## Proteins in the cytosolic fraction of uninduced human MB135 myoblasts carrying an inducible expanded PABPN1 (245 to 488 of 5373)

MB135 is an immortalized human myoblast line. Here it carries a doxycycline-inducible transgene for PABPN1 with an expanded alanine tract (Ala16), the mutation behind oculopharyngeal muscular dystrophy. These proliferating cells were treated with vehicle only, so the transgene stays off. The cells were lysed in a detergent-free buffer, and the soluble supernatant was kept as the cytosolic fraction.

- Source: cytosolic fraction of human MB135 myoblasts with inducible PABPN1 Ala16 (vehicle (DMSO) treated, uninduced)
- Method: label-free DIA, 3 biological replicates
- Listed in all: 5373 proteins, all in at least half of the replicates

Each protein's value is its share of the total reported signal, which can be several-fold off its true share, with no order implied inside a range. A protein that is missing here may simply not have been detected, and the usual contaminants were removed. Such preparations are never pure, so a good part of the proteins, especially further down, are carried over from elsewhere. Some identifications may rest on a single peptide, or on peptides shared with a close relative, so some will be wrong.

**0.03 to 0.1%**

| gene | protein | usual location |
| --- | --- | --- |
| ACAA2 | 3-ketoacyl-CoA thiolase, mitochondrial | mitochondrion |
| ACADSB | Short/branched chain specific acyl-CoA dehydrogenase, mitochondrial | mitochondrion |
| ACOT7 | Cytosolic acyl coenzyme A thioester hydrolase | cytoplasm and cytosol |
| ACTG2 | Actin, gamma-enteric smooth muscle | cytoplasm and cytoskeleton |
| ACTR2 | Actin-related protein 2 | cytoplasm and cytoskeleton |
| ADH5 | Alcohol dehydrogenase class-3 | cytoplasm |
| AHCY | Adenosylhomocysteinase | cytoplasm and melanosome |
| AK1/AK5 | Adenylate kinase isoenzyme 1 | cytoplasm |
| AK2 | Adenylate kinase 2, mitochondrial | mitochondrion |
| AK3 | GTP:AMP phosphotransferase AK3, mitochondrial | mitochondrion |
| AK4 | Adenylate kinase 4, mitochondrial | mitochondrion |
| AKR1A1 | Aldo-keto reductase family 1 member A1 | cytoplasm and cytosol |
| AKR1B1 | Aldo-keto reductase family 1 member B1 | cytoplasm |
| ANP32A/ANP32B | Acidic leucine-rich nuclear phosphoprotein 32 family member A | nucleus and cytoplasm |
| AP2B1/AP1B1 | AP-2 complex subunit beta | cell membrane and membrane |
| APRT | Adenine phosphoribosyltransferase | cytoplasm |
| ARF4/ARF5 | ADP-ribosylation factor 4 | Golgi and membrane |
| ARPC2 | Actin-related protein 2/3 complex subunit 2 | cytoplasm and cytoskeleton |
| ARPC5 | Actin-related protein 2/3 complex subunit 5 | cytoplasm and cytoskeleton |
| ARSA | Arylsulfatase A | endoplasmic reticulum and lysosome |
| ASPH | Aspartyl/asparaginyl beta-hydroxylase | endoplasmic reticulum and sarcoplasmic reticulum membrane |
| ATP1A1 | Sodium/potassium-transporting ATPase subunit alpha-1 | cell membrane and basolateral cell membrane |
| ATP2A2 | Sarcoplasmic/endoplasmic reticulum calcium ATPase 2 | endoplasmic reticulum and sarcoplasmic reticulum membrane |
| ATP2B1/ATP2B4 | Plasma membrane calcium-transporting ATPase 1 | cell membrane and basolateral cell membrane |
| ATP5F1D | ATP synthase F(1) complex subunit delta, mitochondrial | mitochondrion |
| ATP5MF | ATP synthase F(0) complex subunit f, mitochondrial | mitochondrion |
| ATP5PB | ATP synthase peripheral stalk subunit b, mitochondrial | mitochondrion |
| ATP5PD | ATP synthase peripheral stalk subunit d, mitochondrial | mitochondrion |
| ATP5PO | ATP synthase peripheral stalk subunit OSCP, mitochondrial | mitochondrion |
| BCAP31 | B-cell receptor-associated protein 31 | endoplasmic reticulum |
| BZW1 | eIF5-mimic protein 2 |  |
| CALD1 | Caldesmon | cytoplasm and cytoskeleton |
| CALM1/CALM2/CALM3 | Calmodulin-1 | cytoplasm and cytoskeleton |
| CAPN2 | Calpain-2 catalytic subunit | cytoplasm and cell membrane |
| CAPNS1 | Calpain small subunit 1 | cytoplasm and cell membrane |
| CAPZA1 | F-actin-capping protein subunit alpha-1 | cytoplasm and cytoskeleton |
| CAVIN1 | Caveolae-associated protein 1 | membrane and caveola |
| CCT2 | T-complex protein 1 subunit beta | cytoplasm |
| CCT3 | T-complex protein 1 subunit gamma | cytoplasm |
| CCT4 | T-complex protein 1 subunit delta | cytoplasm and melanosome |
| CCT5 | T-complex protein 1 subunit epsilon | cytoplasm and cytoskeleton |
| CCT6A | T-complex protein 1 subunit zeta | cytoplasm |
| CCT7 | T-complex protein 1 subunit eta | cytoplasm |
| CCT8 | T-complex protein 1 subunit theta | cytoplasm and cytoskeleton |
| CD44 | CD44 antigen | cell membrane and cell projection |
| CD82 | CD82 antigen | cell membrane and cytoplasmic vesicle |
| CDC37 | Hsp90 co-chaperone Cdc37 | cytoplasm |
| CDH13 | Cadherin-13 | cell membrane and cytoplasm |
| CFL2 | Cofilin-2 | nucleus and cytoplasm |
| CLTA | Clathrin light chain A | cytoplasmic vesicle membrane and membrane |
| CLTCL1/CLTC | Clathrin heavy chain 2 | cytoplasmic vesicle membrane and membrane |
| COPA | Coatomer subunit alpha | cytoplasm and Golgi |
| COPB1 | Coatomer subunit beta | cytoplasm and Golgi |
| COX4I1 | Cytochrome c oxidase subunit 4 isoform 1, mitochondrial | mitochondrion |
| CPNE3/CPNE2 | Copine-3 | nucleus and cytoplasm |
| CRIP2 | Cysteine-rich protein 2 |  |
| CRYAB | Alpha-crystallin B chain | cytoplasm and nucleus |
| CSRP1 | Cysteine and glycine-rich protein 1 | nucleus |
| CYB5R1 | NADH-cytochrome b5 reductase 1 | membrane |
| DCTN2 | Dynactin subunit 2 | cytoplasm and cytoskeleton |
| DDOST | Dolichyl-diphosphooligosaccharide--protein glycosyltransferase 48 kDa subunit | endoplasmic reticulum |
| DDX39A/DDX39B | ATP-dependent RNA helicase DDX39A | nucleus and cytoplasm |
| DDX5/DDX17 | Probable ATP-dependent RNA helicase DDX5 | nucleus and nucleolus |
| DDX6 | Probable ATP-dependent RNA helicase DDX6 | cytoplasm and p-body |
| DES | Desmin | cytoplasm and myofibril |
| DNAJB1/DNAJB4 | DnaJ homolog subfamily B member 1 | cytoplasm and nucleus |
| DNAJB4 | DnaJ homolog subfamily B member 4 | cytoplasm and cell membrane |
| DNM1L | Dynamin-1-like protein | cytoplasm and cytosol |
| EEF1B2 | Elongation factor 1-beta |  |
| EEF1D | Elongation factor 1-delta | nucleus |
| EIF1B/EIF1 | Eukaryotic translation initiation factor 1b |  |
| EIF4A3/EIF4A1/EIF4A2 | Eukaryotic initiation factor 4A-III | nucleus and cytoplasm |
| EIF4H | Eukaryotic translation initiation factor 4H | cytoplasm and perinuclear region |
| EIF5A | Eukaryotic translation initiation factor 5A-1 | cytoplasm and nucleus |
| EPRS1 | Bifunctional glutamate/proline--tRNA ligase | cytoplasm and cytosol |
| FAU | Ubiquitin-like FUBI-ribosomal protein eS30 fusion protein | cytoplasm and nucleus |
| FKBP10 | Peptidyl-prolyl cis-trans isomerase FKBP10 | endoplasmic reticulum |
| FKBP5 | Peptidyl-prolyl cis-trans isomerase FKBP5 | cytoplasm and nucleus |
| FSCN1 | Fascin | cytoplasm and cytosol |
| FUS/TAF15 | RNA-binding protein FUS | nucleus |
| GAA | Lysosomal alpha-glucosidase | lysosome |
| GBE1 | 1,4-alpha-glucan-branching enzyme |  |
| GDI1 | Rab GDP dissociation inhibitor alpha | cytoplasm and Golgi |
| GLO1 | Lactoylglutathione lyase |  |
| GLUD1 | Glutamate dehydrogenase 1, mitochondrial | mitochondrion and endoplasmic reticulum |
| GLUL | Glutamine synthetase | cytoplasm and cytosol |
| GNB1/GNB2/GNB4 | Guanine nucleotide-binding protein G(I)/G(S)/G(T) subunit beta-1 |  |
| GOT2 | Aspartate aminotransferase, mitochondrial | mitochondrion and cell membrane |
| GSR | Glutathione reductase, mitochondrial | mitochondrion and cytoplasm |
| H1-5 | Histone H1.5 | nucleus and chromosome |
| H4C1 | Histone H4 | nucleus and chromosome |
| HADHB | Trifunctional enzyme subunit beta, mitochondrial | mitochondrion and endoplasmic reticulum |
| HDGF | Hepatoma-derived growth factor | nucleus and cytoplasm |
| HEXB | Beta-hexosaminidase subunit beta | lysosome and cytoplasmic vesicle |
| HM13 | Signal peptide peptidase | endoplasmic reticulum and membrane |
| HNRNPA2B1 | Heterogeneous nuclear ribonucleoproteins A2/B1 | nucleus and nucleoplasm |
| HNRNPH1/HNRNPF | Heterogeneous nuclear ribonucleoprotein H | nucleus and nucleoplasm |
| HNRNPR/SYNCRIP | Heterogeneous nuclear ribonucleoprotein R | nucleus and microsome |
| HNRNPU | Heterogeneous nuclear ribonucleoprotein U | nucleus and chromosome |
| HSD17B4 | Peroxisomal multifunctional enzyme type 2 | peroxisome |
| HSPA4 | Heat shock 70 kDa protein 4 | cytoplasm |
| IDH1/IDH2 | Isocitrate dehydrogenase [NADP] cytoplasmic | cytoplasm and cytosol |
| IDH2 | Isocitrate dehydrogenase [NADP], mitochondrial | mitochondrion |
| IMPDH2 | Inosine-5'-monophosphate dehydrogenase 2 | cytoplasm and nucleus |
| IPO5 | Importin-5 | cytoplasm and nucleus |
| ITGA5 | Integrin alpha-5 | cell membrane and cell junction |
| ITGA7 | Integrin alpha-7 | membrane |
| JSRP1 | Junctional sarcoplasmic reticulum protein 1 | sarcoplasmic reticulum membrane and endoplasmic reticulum |
| KCTD12 | BTB/POZ domain-containing protein KCTD12 | presynaptic cell membrane and postsynaptic cell membrane |
| KHSRP/FUBP1 | Far upstream element-binding protein 2 | nucleus and cytoplasm |
| KLHL41 | Kelch-like protein 41 | cytoplasm and cytoskeleton |
| KPNB1 | Importin subunit beta-1 | cytoplasm and nucleus |
| LAMP1 | Lysosome-associated membrane glycoprotein 1 | lysosome and endosome membrane |
| LAMP2 | Lysosome-associated membrane glycoprotein 2 | lysosome and endosome membrane |
| LARS1 | Leucine--tRNA ligase, cytoplasmic | cytoplasm |
| LCP1/PLS3/PLS1 | Plastin-2 | cytoplasm and cytoskeleton |
| LMAN2 | Vesicular integral-membrane protein VIP36 | endoplasmic reticulum and Golgi |
| LRP1 | Prolow-density lipoprotein receptor-related protein 1 | cell membrane and membrane |
| LRPPRC | Leucine-rich PPR motif-containing protein, mitochondrial | mitochondrion and nucleus |
| LRRC59 | Leucine-rich repeat-containing protein 59 | microsome membrane and endoplasmic reticulum |
| MACROH2A1 | Core histone macro-H2A.1 | nucleus and chromosome |
| MAN2C1 | Alpha-mannosidase 2C1 | cytoplasm |
| MAPK3/MAPK1 | Mitogen-activated protein kinase 3 | cytoplasm and nucleus |
| MARCKS | Myristoylated alanine-rich C-kinase substrate | cell membrane and cytoplasm |
| MRC2 | C-type mannose receptor 2 | membrane |
| MTHFD1 | C-1-tetrahydrofolate synthase, cytoplasmic | cytoplasm |
| MYO1C | Unconventional myosin-Ic | cytoplasm and nucleus |
| MYOF | Myoferlin | cell membrane and nucleus |
| NACA | Nascent polypeptide-associated complex subunit alpha, muscle-specific form | cytoplasm and nucleus |
| NCEH1 | Neutral cholesterol ester hydrolase 1 | cell membrane and microsome |
| NPEPPS | Puromycin-sensitive aminopeptidase | cytoplasm and cytosol |
| NQO1 | NAD(P)H dehydrogenase [quinone] 1 | cytoplasm and cytosol |
| NRAS | GTPase NRas | cell membrane and Golgi |
| OLA1 | Obg-like ATPase 1 | cytoplasm and nucleus |
| P4HA1 | Prolyl 4-hydroxylase subunit alpha-1 | endoplasmic reticulum |
| PABPC1 | Polyadenylate-binding protein 1 | cytoplasm and stress granule |
| PABPC4 | Polyadenylate-binding protein 4 | cytoplasm |
| PAFAH1B2 | Platelet-activating factor acetylhydrolase IB subunit alpha2 | cytoplasm |
| PCBP2 | Poly(rC)-binding protein 2 | nucleus and cytoplasm |
| PCBP3/PCBP2 | Poly(rC)-binding protein 3 | cytoplasm |
| PCNA | Proliferating cell nuclear antigen | nucleus |
| PFKP | ATP-dependent 6-phosphofructokinase, platelet type | cytoplasm |
| PGD | 6-phosphogluconate dehydrogenase, decarboxylating | cytoplasm |
| PGRMC1 | Membrane-associated progesterone receptor component 1 | microsome membrane and smooth endoplasmic reticulum membrane |
| PHB1 | Prohibitin 1 | mitochondrion and nucleus |
| PHB2 | Prohibitin-2 | mitochondrion and cytoplasm |
| PLD3 | 5'-3' exonuclease PLD3 | endoplasmic reticulum and lysosome |
| PLEC | Plectin | cytoplasm and cytoskeleton |
| PLOD1 | Procollagen-lysine,2-oxoglutarate 5-dioxygenase 1 | rough endoplasmic reticulum membrane |
| PLP2 | Proteolipid protein 2 | membrane |
| PLS3 | Plastin-3 | cytoplasm |
| PPIB | Peptidyl-prolyl cis-trans isomerase B | virion and endoplasmic reticulum |
| PPP2R1A | Serine/threonine-protein phosphatase 2A 65 kDa regulatory subunit A alpha isoform | cytoplasm and nucleus |
| PRDX5 | Peroxiredoxin-5, mitochondrial | mitochondrion and cytoplasm |
| PSIP1/HDGF/HDGFL2/… | PC4 and SFRS1-interacting protein | nucleus |
| PSMA7 | Proteasome subunit alpha type-7 | cytoplasm and nucleus |
| PSMB1 | Proteasome subunit beta type-1 | cytoplasm and nucleus |
| PSMB7 | Proteasome subunit beta type-7 | cytoplasm and nucleus |
| PSME1 | Proteasome activator complex subunit 1 |  |
| PTMS | Parathymosin |  |
| RAB11B | Ras-related protein Rab-11B | recycling endosome membrane and cytoplasmic vesicle |
| RAB5A/RAB5C/RAB5B | Ras-related protein Rab-5A | cell membrane and early endosome membrane |
| RAB5C | Ras-related protein Rab-5C | cell membrane and early endosome membrane |
| RAB7A | Ras-related protein Rab-7a | cytoplasmic vesicle and phagosome membrane |
| RAC1 | Ras-related C3 botulinum toxin substrate 1 | cell membrane and melanosome |
| RAD23B | UV excision repair protein RAD23 homolog B | nucleus and cytoplasm |
| RAP1B/RAP1A | Ras-related protein Rap-1b | cell membrane and cytoplasm |
| RARS1 | Arginine--tRNA ligase, cytoplasmic | cytoplasm and cytosol |
| RECQL | ATP-dependent DNA helicase Q1 | nucleus |
| RO60 | RNA-binding protein RO60 | cytoplasm |
| RPL15 | Large ribosomal subunit protein eL15 | cytoplasm |
| RPL21 | Large ribosomal subunit protein eL21 | cytoplasm and cytosol |
| RPL23 | Large ribosomal subunit protein uL14 | cytoplasm |
| RPL24 | Large ribosomal subunit protein eL24 | cytoplasm |
| RPL27 | Large ribosomal subunit protein eL27 | cytoplasm and cytosol |
| RPL3 | Large ribosomal subunit protein uL3 | nucleus and nucleolus |
| RPL32 | Large ribosomal subunit protein eL32 | cytoplasm |
| RPL35A | Large ribosomal subunit protein eL33 | cytoplasm |
| RPL38 | Large ribosomal subunit protein eL38 | cytoplasm |
| RPL9 | Large ribosomal subunit protein uL6 | cytoplasm |
| RPLP1 | Large ribosomal subunit protein P1 |  |
| RPLP2 | Large ribosomal subunit protein P2 |  |
| RPN2 | Dolichyl-diphosphooligosaccharide--protein glycosyltransferase subunit 2 | endoplasmic reticulum |
| RPS12 | Small ribosomal subunit protein eS12 | cytoplasm and nucleus |
| RPS15A | Small ribosomal subunit protein uS8 | cytoplasm and nucleus |
| RPS17 | Small ribosomal subunit protein eS17 | cytoplasm and nucleus |
| RPS27L | Ribosomal protein eS27-like |  |
| RPS3A | Small ribosomal subunit protein eS1 | cytoplasm and nucleus |
| RPS5 | Small ribosomal subunit protein uS7 | cytoplasm and nucleus |
| RPS7 | Small ribosomal subunit protein eS7 | cytoplasm and cytoskeleton |
| RRBP1 | Ribosome-binding protein 1 | endoplasmic reticulum |
| S100A10 | Protein S100-A10 |  |
| SCAMP3 | Secretory carrier-associated membrane protein 3 | membrane |
| SCP2 | Sterol carrier protein 2 | peroxisome and cytoplasm |
| SEC22B | Vesicle-trafficking protein SEC22b | endoplasmic reticulum and Golgi |
| SEC61A1 | Protein transport protein Sec61 subunit alpha isoform 1 | endoplasmic reticulum |
| SEPTIN11 | Septin-11 | cytoplasm and cytoskeleton |
| SEPTIN6/SEPTIN11 | Septin-6 | cytoplasm and cytoskeleton |
| SEPTIN7 | Septin-7 | cytoplasm and chromosome |
| SEPTIN9 | Septin-9 | cytoplasm and cytoskeleton |
| SERBP1 | SERPINE1 mRNA-binding protein 1 | cytoplasm and nucleus |
| SERPINB6 | Serpin B6 | cytoplasm |
| SERPINE1 | Plasminogen activator inhibitor 1 | secreted |
| SFXN3 | Sideroflexin-3 | mitochondrion |
| SH3GL1 | Endophilin-A2 | cytoplasm and early endosome membrane |
| SHMT2 | Serine hydroxymethyltransferase, mitochondrial | mitochondrion and cytoplasm |
| SLC16A3 | Monocarboxylate transporter 4 | cell membrane and basolateral cell membrane |
| SLC25A24 | Mitochondrial adenyl nucleotide antiporter SLC25A24 | mitochondrion |
| SND1 | Staphylococcal nuclease domain-containing protein 1 | cytoplasm and nucleus |
| SOD1 | Superoxide dismutase [Cu-Zn] | cytoplasm and nucleus |
| SOD2 | Superoxide dismutase [Mn], mitochondrial | mitochondrion |
| SPARC | SPARC | secreted and extracellular space |
| SRSF3 | Serine/arginine-rich splicing factor 3 | nucleus and cytoplasm |
| SRSF4/SRSF5/SRSF6 | Serine/arginine-rich splicing factor 4 | nucleus |
| SSR1 | Translocon-associated protein subunit alpha | endoplasmic reticulum |
| SSR4 | Translocon-associated protein subunit delta | endoplasmic reticulum |
| STIP1 | Stress-induced-phosphoprotein 1 | cytoplasm and nucleus |
| STRN3 | Striatin-3 | cytoplasm and membrane |
| STT3A | Dolichyl-diphosphooligosaccharide--protein glycosyltransferase subunit STT3A | endoplasmic reticulum |
| SUB1 | Activated RNA polymerase II transcriptional coactivator p15 | nucleus |
| SUMO3/SUMO2/SUMO4 | Small ubiquitin-related modifier 3 | cytoplasm and nucleus |
| SURF4 | Surfeit locus protein 4 | endoplasmic reticulum and Golgi |
| SYNCRIP | Heterogeneous nuclear ribonucleoprotein Q | cytoplasm and microsome |
| TCP1 | T-complex protein 1 subunit alpha | cytoplasm and cytosol |
| TKT | Transketolase |  |
| TMED2 | Transmembrane emp24 domain-containing protein 2 | cytoplasmic vesicle membrane and cytoplasmic vesicle |
| TMX1 | Thioredoxin-related transmembrane protein 1 | endoplasmic reticulum and mitochondrion |
| TNS1 | Tensin-1 | cell surface and cell junction |
| TPP1 | Tripeptidyl-peptidase 1 | lysosome and melanosome |
| TRIM28 | Transcription intermediary factor 1-beta | nucleus |
| TRIM72 | Tripartite motif-containing protein 72 | cell membrane and sarcolemma |
| TUBAL3/TUBA4A/TUBA1C | Tubulin alpha chain-like 3 | cytoplasm and cytoskeleton |
| TUBB3/TUBB6 | Tubulin beta-3 chain | cytoplasm and cytoskeleton |
| TXN | Thioredoxin | nucleus and cytoplasm |
| TXNDC5 | Thioredoxin domain-containing protein 5 | endoplasmic reticulum |
| USP5 | Ubiquitin carboxyl-terminal hydrolase 5 | cytoplasm and stress granule |
| VAMP2/VAMP3 | Vesicle-associated membrane protein 2 | cytoplasmic vesicle and secretory vesicle |
| VAT1 | Synaptic vesicle membrane protein VAT-1 homolog | cytoplasm and mitochondrion |
| VDAC3 | Non-selective voltage-gated ion channel VDAC3 | mitochondrion and membrane |
| XRCC5 | X-ray repair cross-complementing protein 5 | nucleus and nucleolus |
| XRCC6 | X-ray repair cross-complementing protein 6 | nucleus and chromosome |
| YBX1 | Y-box-binding protein 1 | cytoplasm and nucleus |
| YWHAH | 14-3-3 protein eta |  |
| ZW10 | Centromere/kinetochore protein zw10 homolog | cytoplasm and endoplasmic reticulum |